## Bos taurus CDGSH iron-sulfur domain-containing protein 1 (CISD1) [Q3ZBU2]

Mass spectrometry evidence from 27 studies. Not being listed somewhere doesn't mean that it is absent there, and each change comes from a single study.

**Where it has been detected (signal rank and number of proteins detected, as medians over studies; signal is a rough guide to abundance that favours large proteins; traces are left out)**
- 4-6 cell embryo | no. 220 of 1600 (1 study)
- 8-12 cell embryo | no. 250 of 1600 (1 study)
- embryo | no. 320 of 1700 (1 study)
- kidney | no. 580 of 5200 (1 study)
- soft palate epithelial cells (Bos taurus with Foot-and-mouth disease virus) | no. 430 of 2400 (1 study)
- oocytes | no. 260 of 840 (1 study)
- sperm | no. 510 of 1700 (3 studies, 480 to 520)
- anterior pituitary | no. 800 of 3800 (1 study)
- cerebral cortex | no. 460 of 1200 (1 study)
- liver | no. 360 of 720 (1 study)
- cumulus cells | no. 680 of 2100 (1 study)
- myoblasts | no. 1100 of 4800 (1 study)
- blastocyst | no. 770 of 2200 (2 studies, 580 to 970)
- skeletal muscle | no. 600 of 940 (1 study)
- testis | no. 1300 of 4400 (1 study)
- rumen epithelium | no. 1400 of 3000 (1 study)
- submandibular gland | no. 1400 of 3100 (1 study)
- granulosa cells | no. 1800 of 4100 (1 study)
- MDBK cells (Bos taurus with Caprine alphaherpesvirus 1) | no. 1600 of 3100 (1 study)
- MDBK cells | no. 1600 of 3100 (1 study)
- arcuate nucleus | no. 1900 of 4300 (1 study)

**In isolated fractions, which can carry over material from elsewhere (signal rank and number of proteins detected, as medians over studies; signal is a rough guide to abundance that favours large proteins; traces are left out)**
- heart, mitochondria | no. 170 of 3500 (1 study)
- retinal rod outer segment discs, membranes | no. 88 of 380 (1 study)
- rod outer segments, membranes | no. 400 of 2900 (1 study)
- liver, membranes | no. 300 of 1000 (1 study)

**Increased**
- corpus luteum of German Fleckvieh dairy cows; pregnancy month >7 vs month 1-2: 2.1-fold (n=8)

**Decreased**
- pools of 4 in vivo-developed embryos from Holstein donor cows; blastocyst vs 8-12 cell stage: 2.7-fold (n=4)

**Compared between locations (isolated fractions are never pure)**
- Bos taurus decellularized extracellular matrix; endometrium vs oviduct: 2.7-fold lower (n=10)